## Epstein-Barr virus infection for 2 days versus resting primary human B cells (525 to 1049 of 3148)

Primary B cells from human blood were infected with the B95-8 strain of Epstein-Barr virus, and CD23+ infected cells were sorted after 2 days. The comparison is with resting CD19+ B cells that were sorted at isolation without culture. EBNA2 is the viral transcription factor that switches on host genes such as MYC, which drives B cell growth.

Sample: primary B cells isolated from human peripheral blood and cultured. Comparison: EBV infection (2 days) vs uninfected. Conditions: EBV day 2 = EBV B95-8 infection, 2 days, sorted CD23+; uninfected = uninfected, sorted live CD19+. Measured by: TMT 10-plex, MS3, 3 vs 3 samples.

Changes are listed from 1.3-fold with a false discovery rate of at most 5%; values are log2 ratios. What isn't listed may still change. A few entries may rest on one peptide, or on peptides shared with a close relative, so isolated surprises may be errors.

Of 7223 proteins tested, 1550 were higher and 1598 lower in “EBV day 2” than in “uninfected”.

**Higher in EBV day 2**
Symbol,Accession,Log2 ratio,Replicates agreeing
TYW3,Q6IPR3,+1.3,2/2
YME1L1,Q96TA2,+1.3,3/3
CPNE8,Q86YQ8,+1.3,2/2
ZWINT,O95229,+1.3,3/3
SMARCAD1,Q9H4L7,+1.3,3/3
NRROS,Q86YC3,+1.3,2/2
MPEG1,Q2M385,+1.3,3/3
FKBP11,Q9NYL4,+1.3,3/3
FAM222B,Q8WU58,+1.3,2/2
MKLN1,Q9UL63,+1.3,3/3
TNFSF10,P50591,+1.3,2/2
KPNA2,P52292,+1.3,3/3
ASB3,Q9Y575,+1.3,2/2
PHLDB3,Q6NSJ2,+1.3,3/3
ZFP36,P26651,+1.3,3/3
AMBRA1,Q9C0C7,+1.3,3/3
VGLL4,Q14135,+1.3,3/3
TTC21B,Q7Z4L5,+1.3,2/2
SLC1A4,P43007,+1.3,3/3
ATP13A3,Q9H7F0,+1.3,3/3
SC5D,O75845,+1.3,3/3
RSL24D1,Q9UHA3,+1.3,3/3
DNAJA1,P31689,+1.3,3/3
GRPEL1,Q9HAV7,+1.3,3/3
DDX10,Q13206,+1.3,3/3
MAT2A,P31153,+1.3,3/3
CARNMT1,Q8N4J0,+1.3,3/3
YTHDF2,Q9Y5A9,+1.3,3/3
FOSL2,P15408,+1.3,3/3
CKS1B,P61024,+1.3,3/3
KNOP1,Q1ED39,+1.3,3/3
CDC34,P49427,+1.3,2/2
NSA2,O95478,+1.3,3/3
ESF1,Q9H501,+1.3,3/3
TYMP,P19971,+1.3,3/3
TXLNG,Q9NUQ3,+1.3,3/3
CLIC2,O15247,+1.3,3/3
NCBP2AS2,Q69YL0,+1.3,2/2
FAAP100,Q0VG06,+1.3,2/2
PES1,O00541,+1.3,3/3
TRMT1,Q9NXH9,+1.2,3/3
HELB,Q8NG08,+1.2,3/3
FKBP4,Q02790,+1.2,3/3
ISG15,P05161,+1.2,3/3
SLC3A2,P08195,+1.2,3/3
NOP53,Q9NZM5,+1.2,3/3
MTFR2,Q6P444,+1.2,3/3
WDHD1,O75717,+1.2,3/3
PABPC4,Q13310,+1.2,3/3
PABPC1,P11940,+1.2,3/3
EEF1A1P5,Q5VTE0,+1.2,3/3
MAGEH1,Q9H213,+1.2,3/3
TRIM14,Q14142,+1.2,2/2
ACOX1,Q15067,+1.2,3/3
EIF2AK2,P19525,+1.2,3/3
ZNF608,Q9ULD9,+1.2,3/3
PTCD2,Q8WV60,+1.2,3/3
EBI3,Q14213,+1.2,2/2
ALDH1L2,Q3SY69,+1.2,3/3
LARP1,Q6PKG0,+1.2,3/3
ZRANB3,Q5FWF4,+1.2,3/3
TRIP6,Q15654,+1.2,3/3
CSDE1,O75534,+1.2,3/3
TSPAN4,O14817,+1.2,2/2
PUS3,Q9BZE2,+1.2,3/3
SMTN,P53814,+1.2,3/3
IDI1,Q13907,+1.2,3/3
MARCKS,P29966,+1.2,3/3
CDIP1,Q9H305,+1.2,2/2
APOBR,Q0VD83,+1.2,3/3
ZBTB43,O43298,+1.2,3/3
MX2,P20592,+1.2,3/3
CKB,P12277,+1.2,2/2
TFAP4,Q01664,+1.2,3/3
SPDL1,Q96EA4,+1.2,3/3
PSMB7,Q99436,+1.2,3/3
FTSJ1,Q9UET6,+1.2,3/3
FABP5,Q01469,+1.2,3/3
LUC7L,Q9NQ29,+1.2,3/3
SRPK1,Q96SB4,+1.2,3/3
SRA1,Q9HD15,+1.2,3/3
SPOP,O43791,+1.2,2/2
POLA2,Q14181,+1.2,3/3
DNAJB12,Q9NXW2,+1.2,3/3
ZFP92,A6NM28,+1.2,3/3
MND1,Q9BWT6,+1.2,3/3
CASP6,P55212,+1.2,3/3
PTOV1,Q86YD1,+1.2,2/2
DUSP10,Q9Y6W6,+1.2,2/2
CLSPN,Q9HAW4,+1.2,3/3
GRAMD1A,Q96CP6,+1.2,3/3
CDKAL1,Q5VV42,+1.2,3/3
CDC42EP3,Q9UKI2,+1.2,2/2
RRP15,Q9Y3B9,+1.2,3/3
KCNQ5,Q9NR82,+1.2,2/2
TELO2,Q9Y4R8,+1.2,3/3
KSR1,Q8IVT5,+1.2,3/3
PROSER1,Q86XN7,+1.2,3/3
NOB1,Q9ULX3,+1.2,3/3
ATF6,P18850,+1.2,3/3
RANBP6,O60518,+1.1,3/3
ZHX1,Q9UKY1,+1.1,3/3
PNO1,Q9NRX1,+1.1,3/3
G3BP1,Q13283,+1.1,3/3
ATAD5,Q96QE3,+1.1,3/3
BID,P55957,+1.1,3/3
HELZ2,Q9BYK8,+1.1,3/3
ABHD6,Q9BV23,+1.1,3/3
BAZ1A,Q9NRL2,+1.1,3/3
NSDHL,Q15738,+1.1,3/3
GEMIN8,Q9NWZ8,+1.1,3/3
BUB1,O43683,+1.1,3/3
PUS7L,Q9H0K6,+1.1,3/3
P4HA1,P13674,+1.1,3/3
SNAPC2,Q13487,+1.1,2/2
HOMER1,Q86YM7,+1.1,3/3
TIMM23,O14925,+1.1,3/3
AKAP1,Q92667,+1.1,3/3
CMIP,Q8IY22,+1.1,3/3
PHGDH,O43175,+1.1,3/3
RIF1,Q5UIP0,+1.1,3/3
THADA,Q6YHU6,+1.1,3/3
RBL1,P28749,+1.1,3/3
NABP1,Q96AH0,+1.1,2/2
TSR3,Q9UJK0,+1.1,3/3
NOP16,Q9Y3C1,+1.1,3/3
DYNLT1,P63172,+1.1,2/2
PWWP3A,Q2TAK8,+1.1,2/2
TTC31,Q49AM3,+1.1,2/2
XXYLT1,Q8NBI6,+1.1,3/3
CD274,Q9NZQ7,+1.1,3/3
EIF5B,O60841,+1.1,3/3
CFAP97,Q9P2B7,+1.1,3/3
TTC4,O95801,+1.1,3/3
MALT1,Q9UDY8,+1.1,3/3
DDX20,Q9UHI6,+1.1,3/3
PPAN,Q9NQ55,+1.1,3/3
DNAJB4,Q9UDY4,+1.1,3/3
USP36,Q9P275,+1.1,3/3
WDR12,Q9GZL7,+1.1,3/3
SETD7,Q8WTS6,+1.1,2/2
ALAS1,P13196,+1.1,3/3
DCAF13,Q9NV06,+1.1,3/3
DDX49,Q9Y6V7,+1.1,3/3
RAD51,Q06609,+1.1,3/3
NAB2,Q15742,+1.1,3/3
USP1,O94782,+1.1,3/3
MTMR2,Q13614,+1.1,2/2
ZNF444,Q8N0Y2,+1.1,2/2
NT5DC3,Q86UY8,+1.1,3/3
EPSTI1,Q96J88,+1.1,3/3
DESI2,Q9BSY9,+1.1,2/2
GEMIN4,P57678,+1.1,3/3
KLC2,Q9H0B6,+1.1,3/3
SLCO4A1,Q96BD0,+1.1,3/3
EYA3,Q99504,+1.1,3/3
PREPL,Q4J6C6,+1.1,3/3
DNAJC3,Q13217,+1.1,3/3
TIMELESS,Q9UNS1,+1.1,3/3
RHOH,Q15669,+1.1,2/2
UBAP2L,Q14157,+1.1,3/3
CHURC1,Q8WUH1,+1.1,3/3
UQCC6,Q69YU5,+1.1,2/2
FASTKD3,Q14CZ7,+1.1,3/3
DNAJA4,Q8WW22,+1.1,2/2
TMEM126B,Q8IUX1,+1.1,3/3
LONP2,Q86WA8,+1.1,2/2
CTU2,Q2VPK5,+1.1,3/3
CLPX,O76031,+1.1,3/3
CCDC61,Q9Y6R9,+1.1,2/2
ARL13B,Q3SXY8,+1.1,2/2
REXO4,Q9GZR2,+1.1,3/3
DTL,Q9NZJ0,+1.1,3/3
ATXN1,P54253,+1.1,3/3
UTP4,Q969X6,+1.1,3/3
ZC3H8,Q8N5P1,+1.1,3/3
KIDINS220,Q9ULH0,+1.1,3/3
WDR6,Q9NNW5,+1.1,3/3
CAMKK1,Q8N5S9,+1.0,3/3
RNF145,Q96MT1,+1.0,2/2
BZW2,Q9Y6E2,+1.0,3/3
HELLS,Q9NRZ9,+1.0,3/3
SPAG1,Q07617,+1.0,3/3
NIP7,Q9Y221,+1.0,3/3
ARMC6,Q6NXE6,+1.0,3/3
AKAP12,Q02952,+1.0,3/3
KNSTRN,Q9Y448,+1.0,3/3
AHSA1,O95433,+1.0,3/3
LYAR,Q9NX58,+1.0,3/3
BAG3,O95817,+1.0,2/2
USP33,Q8TEY7,+1.0,3/3
SPTY2D1,Q68D10,+1.0,3/3
BCL2L12,Q9HB09,+1.0,2/2
PHF19,Q5T6S3,+1.0,3/3
DDX56,Q9NY93,+1.0,3/3
CDC45,O75419,+1.0,3/3
ZNHIT3,Q15649,+1.0,3/3
CTPS1,P17812,+1.0,3/3
DHX33,Q9H6R0,+1.0,3/3
UTP15,Q8TED0,+1.0,3/3
CUEDC2,Q9H467,+1.0,3/3
NCOA4,Q13772,+1.0,3/3
NMD3,Q96D46,+1.0,3/3
YJ005,Q6ZSR9,+1.0,3/3
SENP5,Q96HI0,+1.0,3/3
NOP2,P46087,+1.0,3/3
NIFK,Q9BYG3,+1.0,3/3
GRSF1,Q12849,+1.0,3/3
TPT1,P13693,+1.0,3/3
AEBP2,Q6ZN18,+1.0,3/3
PRORP,O15091,+1.0,3/3
PMS1,P54277,+1.0,3/3
RPUSD4,Q96CM3,+1.0,3/3
TIGAR,Q9NQ88,+1.0,3/3
PIR,O00625,+1.0,3/3
NOL8,Q76FK4,+1.0,3/3
DDX5,P17844,+1.0,3/3
DOCK6,Q96HP0,+1.0,3/3
CEBPZ,Q03701,+1.0,3/3
ECE1,P42892,+1.0,3/3
RNF10,Q8N5U6,+1.0,3/3
GINS3,Q9BRX5,+1.0,3/3
KIF21A,Q7Z4S6,+1.0,3/3
AAMP,Q13685,+1.0,3/3
NCDN,Q9UBB6,+1.0,3/3
KIF18A,Q8NI77,+1.0,2/2
POLR1F,Q3B726,+1.0,3/3
SMIM12,Q96EX1,+1.0,3/3
EEF1D,P29692,+1.0,3/3
SPAG5,Q96R06,+1.0,3/3
WDR3,Q9UNX4,+1.0,3/3
TVP23B,Q9NYZ1,+1.0,3/3
EIF2A,Q9BY44,+1.0,3/3
CTNNA1,P35221,+1.0,3/3
SRFBP1,Q8NEF9,+1.0,3/3
DHFR,P00374,+1.0,3/3
ATXN2,Q99700,+1.0,3/3
GRPEL2,Q8TAA5,+1.0,2/2
PRRC2B,Q5JSZ5,+1.0,3/3
NDUFAF4,Q9P032,+1.0,3/3
ASNSD1,Q9NWL6,+1.0,2/2
TYW1,Q9NV66,+1.0,3/3
ORC1,Q13415,+1.0,3/3
NOA1,Q8NC60,+1.0,3/3
RRP12,Q5JTH9,+1.0,3/3
ALKBH1,Q13686,+1.0,3/3
APOL2,Q9BQE5,+1.0,3/3
TTI2,Q6NXR4,+1.0,3/3
IFNGR1,P15260,+1.0,3/3
POLE4,Q9NR33,+1.0,3/3
NME1,P15531,+1.0,3/3
PYROXD1,Q8WU10,+1.0,3/3
SIL1,Q9H173,+1.0,3/3
AVEN,Q9NQS1,+1.0,3/3
OAS1,P00973,+1.0,3/3
MAP3K20,Q9NYL2,+1.0,3/3
HSPA8,P11142,+1.0,3/3
MFN1,Q8IWA4,+1.0,3/3
ZNF217,O75362,+1.0,3/3
METTL5,Q9NRN9,+1.0,3/3
RPS23,P62266,+1.0,3/3
TRIT1,Q9H3H1,+1.0,3/3
TRAP1,Q12931,+1.0,3/3

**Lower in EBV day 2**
Symbol,Protein id,Log2 ratio,Replicates agreeing
BCL2,P10415,-0.9,3/3
ACADS,P16219,-0.9,3/3
RHBDF2,Q6PJF5,-0.9,3/3
PLIN3,O60664,-0.9,3/3
NAIF1,Q69YI7,-0.9,2/2
ANXA11,P50995,-0.9,3/3
FAM117A,Q9C073,-0.9,3/3
PNKD,Q8N490,-0.9,3/3
BCL2L11,O43521,-0.9,3/3
TES,Q9UGI8,-0.9,3/3
SENP7,Q9BQF6,-0.9,3/3
ATM,Q13315,-0.9,3/3
CD1C,P29017,-0.9,3/3
ALDH9A1,P49189,-0.9,3/3
CLYBL,Q8N0X4,-0.9,3/3
FN3KRP,Q9HA64,-0.9,3/3
PRKCB,P05771,-0.9,3/3
ACP6,Q9NPH0,-0.9,3/3
SP4,Q02446,-0.9,3/3
ENGASE,Q8NFI3,-0.9,3/3
ALDH6A1,Q02252,-0.9,3/3
SDR39U1,Q9NRG7,-0.8,3/3
TCL1A,P56279,-0.8,3/3
CD79A,P11912,-0.8,3/3
BCL9L,Q86UU0,-0.8,3/3
TCEA2,Q15560,-0.8,2/2
FCHO1,O14526,-0.8,3/3
NIPSNAP3B,Q9BS92,-0.8,3/3
MYO9B,Q13459,-0.8,3/3
GLIPR2,Q9H4G4,-0.8,3/3
DOCK11,Q5JSL3,-0.8,3/3
SGSH,P51688,-0.8,3/3
GLYR1,Q49A26,-0.8,3/3
SUN2,Q9UH99,-0.8,3/3
CEP120,Q8N960,-0.8,3/3
RGL2,O15211,-0.8,3/3
VAV2,P52735,-0.8,3/3
CENPB,P07199,-0.8,3/3
CAMK1D,Q8IU85,-0.8,3/3
NRGN,Q92686,-0.8,3/3
TSPAN33,Q86UF1,-0.8,2/2
PPP1R21,Q6ZMI0,-0.8,3/3
SLC25A24,Q6NUK1,-0.8,3/3
CD6,P30203,-0.8,2/2
PCCA,P05165,-0.8,3/3
MXRA7,P84157,-0.8,2/2
AK3,Q9UIJ7,-0.8,3/3
GNAI2,P04899,-0.8,3/3
DAGLB,Q8NCG7,-0.8,2/2
NUDT14,O95848,-0.8,2/2
MTMR10,Q9NXD2,-0.8,3/3
GPX4,P36969,-0.8,3/3
STARD10,Q9Y365,-0.8,3/3
ZNF395,Q9H8N7,-0.8,2/2
RABGAP1L,Q5R372,-0.8,3/3
BMF,Q96LC9,-0.8,2/2
VMAC,Q2NL98,-0.8,2/2
KAT2B,Q92831,-0.8,3/3
ACSF3,Q4G176,-0.8,3/3
TOR1AIP1,Q5JTV8,-0.8,3/3
RGS19,P49795,-0.8,3/3
CHMP7,Q8WUX9,-0.8,3/3
PDP1,Q9P0J1,-0.8,3/3
LLGL1,Q15334,-0.8,3/3
TRAF3IP3,Q9Y228,-0.8,3/3
NAXD,Q8IW45,-0.8,3/3
HLA-DMB,P28068,-0.8,3/3
CBX4,O00257,-0.8,3/3
RAP2C,Q9Y3L5,-0.8,3/3
BCAS3,Q9H6U6,-0.8,3/3
ZNF512,Q96ME7,-0.8,3/3
PHC3,Q8NDX5,-0.8,3/3
SDHA,P31040,-0.8,3/3
BCL7C,Q8WUZ0,-0.8,3/3
PDLIM2,Q96JY6,-0.8,3/3
S100PBP,Q96BU1,-0.8,2/2
CHMP1B,Q7LBR1,-0.8,3/3
TBC1D10A,Q9BXI6,-0.8,3/3
DCLK2,Q8N568,-0.8,2/2
ARHGEF18,Q6ZSZ5,-0.8,3/3
IRF2,P14316,-0.8,3/3
RNF135,Q8IUD6,-0.8,2/2
LGALS1,P09382,-0.8,3/3
ARAP1,Q96P48,-0.8,3/3
PHC1,P78364,-0.8,3/3
PLCB2,Q00722,-0.8,3/3
NFKBIA,P25963,-0.8,2/2
MGMT,P16455,-0.8,3/3
COQ9,O75208,-0.8,3/3
VAT1,Q99536,-0.8,3/3
SHPK,Q9UHJ6,-0.8,2/2
MAP2K6,P52564,-0.8,3/3
DGKA,P23743,-0.8,3/3
FPGT,O14772,-0.8,2/2
PCYOX1,Q9UHG3,-0.8,3/3
GATD3,P0DPI2,-0.8,3/3
CAPZA2,P47755,-0.8,3/3
FLYWCH2,Q96CP2,-0.8,3/3
MAP4K2,Q12851,-0.8,3/3
PSIP1,O75475,-0.8,3/3
MIDEAS,Q6PJG2,-0.8,3/3
CYTH1,Q15438,-0.8,3/3
GRK5,P34947,-0.8,3/3
SCRN2,Q96FV2,-0.8,3/3
CHKB,Q9Y259,-0.8,3/3
MAPK14,Q16539,-0.8,3/3
IL21R,Q9HBE5,-0.8,3/3
PLEC,Q15149,-0.8,3/3
PLCG2,P16885,-0.8,3/3
ACYP2,P14621,-0.8,3/3
ARL6IP4,Q66PJ3,-0.8,3/3
SLC25A11,Q02978,-0.8,3/3
BPHL,Q86WA6,-0.8,3/3
HMGN4,O00479,-0.8,3/3
DNMBP,Q6XZF7,-0.8,3/3
IFNAR1,P17181,-0.8,3/3
PCIF1,Q9H4Z3,-0.8,3/3
EPB41,P11171,-0.8,3/3
PDXK,O00764,-0.8,3/3
ZNF691,Q5VV52,-0.8,3/3
PTER,Q96BW5,-0.8,3/3
BCOR,Q6W2J9,-0.8,3/3
SPECC1,Q5M775,-0.8,3/3
MYO18A,Q92614,-0.8,3/3
MDM1,Q8TC05,-0.8,3/3
ABAT,P80404,-0.8,3/3
ATP2A3,Q93084,-0.8,3/3
STX7,O15400,-0.8,3/3
ABCD1,P33897,-0.8,2/2
SMAP2,Q8WU79,-0.8,3/3
KDM2B,Q8NHM5,-0.8,2/2
MBD4,O95243,-0.8,3/3
ZNF865,P0CJ78,-0.8,3/3
SIGLEC5,O15389,-0.8,3/3
FBXL20,Q96IG2,-0.8,3/3
GPSM3,Q9Y4H4,-0.8,2/2
PTPRC,P08575,-0.8,3/3
EML4,Q9HC35,-0.8,3/3
NLRP1,Q9C000,-0.8,3/3
RRAS,P10301,-0.8,3/3
RUBCN,Q92622,-0.8,3/3
HERC4,Q5GLZ8,-0.8,3/3
NTAN1,Q96AB6,-0.8,3/3
PGM2,Q96G03,-0.8,3/3
CRYZ,Q08257,-0.8,3/3
TBC1D5,Q92609,-0.8,3/3
ZSCAN26,Q16670,-0.8,3/3
JARID2,Q92833,-0.8,3/3
RCSD1,Q6JBY9,-0.8,3/3
LMO7,Q8WWI1,-0.8,3/3
LASP1,Q14847,-0.8,3/3
RTCA,O00442,-0.8,3/3
ABLIM1,O14639,-0.8,3/3
RFFL,Q8WZ73,-0.8,3/3
APAF1,O14727,-0.8,3/3
ADARB1,P78563,-0.8,3/3
ZFP64,Q9NTW7,-0.8,3/3
NCF1,P14598,-0.8,3/3
ACAP2,Q15057,-0.8,3/3
MAPKAPK2,P49137,-0.8,3/3
TBC1D10C,Q8IV04,-0.8,3/3
IL10RB,Q08334,-0.8,3/3
COX7A2,P14406,-0.8,3/3
SH3BP1,Q9Y3L3,-0.8,3/3
ANXA5,P08758,-0.8,3/3
ROCK1,Q13464,-0.8,3/3
ACAP1,Q15027,-0.8,3/3
ETFRF1,Q6IPR1,-0.8,2/2
CALD1,Q05682,-0.8,2/2
DENND5B,Q6ZUT9,-0.8,3/3
VIM,P08670,-0.8,3/3
SIGLEC10,Q96LC7,-0.8,2/2
ZNF22,P17026,-0.8,3/3
HAAO,P46952,-0.7,3/3
HDDC3,Q8N4P3,-0.7,3/3
ALDH7A1,P49419,-0.7,3/3
SDHB,P21912,-0.7,3/3
DPYD,Q12882,-0.7,3/3
ARHGAP4,P98171,-0.7,3/3
PIK3R1,P27986,-0.7,3/3
JADE1,Q6IE81,-0.7,3/3
FAM98C,Q17RN3,-0.7,3/3
NUMA1,Q14980,-0.7,3/3
ACAA2,P42765,-0.7,3/3
PLEKHA1,Q9HB21,-0.7,3/3
POLB,P06746,-0.7,3/3
GGPS1,O95749,-0.7,3/3
SCLY,Q96I15,-0.7,3/3
NSL1,Q96IY1,-0.7,3/3
BCR,P11274,-0.7,3/3
ACAD8,Q9UKU7,-0.7,3/3
AKR1B15,C9JRZ8,-0.7,2/2
H1-3,P16402,-0.7,3/3
ALDH5A1,P51649,-0.7,3/3
CASP10,Q92851,-0.7,3/3
KDM1B,Q8NB78,-0.7,3/3
CEP162,Q5TB80,-0.7,2/2
ABHD14B,Q96IU4,-0.7,3/3
LTA4H,P09960,-0.7,3/3
GSTK1,Q9Y2Q3,-0.7,3/3
MTRFR,Q9H3J6,-0.7,2/2
LMNB1,P20700,-0.7,3/3
PDK3,Q15120,-0.7,3/3
NIPSNAP1,Q9BPW8,-0.7,3/3
VPS8,Q8N3P4,-0.7,3/3
PLEKHF2,Q9H8W4,-0.7,3/3
STK38,Q15208,-0.7,3/3
ECHS1,P30084,-0.7,3/3
OARD1,Q9Y530,-0.7,3/3
C11orf68,Q9H3H3,-0.7,3/3
HINT2,Q9BX68,-0.7,3/3
PGGT1B,P53609,-0.7,3/3
ADAP1,O75689,-0.7,3/3
USF1,P22415,-0.7,3/3
ECI2,O75521,-0.7,3/3
VPS26B,Q4G0F5,-0.7,3/3
SAP130,Q9H0E3,-0.7,3/3
CRTC3,Q6UUV7,-0.7,3/3
NIPSNAP2,O75323,-0.7,3/3
PREX1,Q8TCU6,-0.7,3/3
PTPN18,Q99952,-0.7,2/2
HMGCL,P35914,-0.7,3/3
DAP,P51397,-0.7,3/3
HDHD2,Q9H0R4,-0.7,3/3
SLAMF6,Q96DU3,-0.7,3/3
DPP7,Q9UHL4,-0.7,3/3
ZNF174,Q15697,-0.7,3/3
DECR1,Q16698,-0.7,3/3
LRCH4,O75427,-0.7,3/3
NCK2,O43639,-0.7,3/3
TNFAIP8,O95379,-0.7,3/3
VAV3,Q9UKW4,-0.7,3/3
ARHGAP45,Q92619,-0.7,3/3
ZNF532,Q9HCE3,-0.7,2/2
IBA57,Q5T440,-0.7,3/3
PURA,Q00577,-0.7,3/3
CNTROB,Q8N137,-0.7,3/3
CAST,P20810,-0.7,3/3
PDCD4,Q53EL6,-0.7,3/3
SH3GLB2,Q9NR46,-0.7,3/3
H6PD,O95479,-0.7,3/3
BAD,Q92934,-0.7,3/3
NCF1C,A8MVU1,-0.7,2/2
APMAP,Q9HDC9,-0.7,3/3
PIP4P2,Q8N4L2,-0.7,3/3
BPGM,P07738,-0.7,3/3
ARHGAP9,Q9BRR9,-0.7,3/3
PIK3R5,Q8WYR1,-0.7,2/2
SCPEP1,Q9HB40,-0.7,3/3
SMARCA2,P51531,-0.7,3/3
ARPC3,O15145,-0.7,3/3
WDR37,Q9Y2I8,-0.7,3/3
RTN4IP1,Q8WWV3,-0.7,3/3
BIN1,O00499,-0.7,3/3
TMEM65,Q6PI78,-0.7,3/3
TMOD2,Q9NZR1,-0.7,3/3
CAMK2G,Q13555,-0.7,3/3
ALDH3A2,P51648,-0.7,3/3
ASPH,Q12797,-0.7,3/3
STAG1,Q8WVM7,-0.7,3/3
SH3BGRL3,Q9H299,-0.7,3/3
ZNF740,Q8NDX6,-0.7,3/3